Title: SH3 domain containing GRB2 like 2, endophilin A1 (SH3GL2) in Sus scrofa [A0A5G2Q847]

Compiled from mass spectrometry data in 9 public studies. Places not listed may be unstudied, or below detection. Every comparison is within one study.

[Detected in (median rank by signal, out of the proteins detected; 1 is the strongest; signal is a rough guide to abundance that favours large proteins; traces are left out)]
cerebral cortex [rank 98 of 4600 (1 study)]
caudate nucleus [rank 180 of 5100 (1 study)]
pituitary gland [rank 1300 of 6400 (1 study)]
heart [rank 860 of 2400 (1 study)]
pancreas [rank 1700 of 6500 (2 studies, 1200 to 2200)]
pancreatic ductal organoids [rank 2400 of 8300 (1 study)]
stomach fundus [rank 1400 of 2400 (1 study)]
cecum [rank 1900 of 3500 (1 study)]
stomach pylorus [rank 1900 of 3000 (1 study)]
jejunum [rank 2300 of 3500 (1 study)]
duodenum [rank 2400 of 3500 (1 study)]
left atrium [rank 3000 of 5200 (1 study)]
endometrium [rank 3300 of 5100 (1 study)]

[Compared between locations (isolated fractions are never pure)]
jejunum vs proximal colon — gastrointestinal mucus of adult pig — 1.5-fold higher (n=3)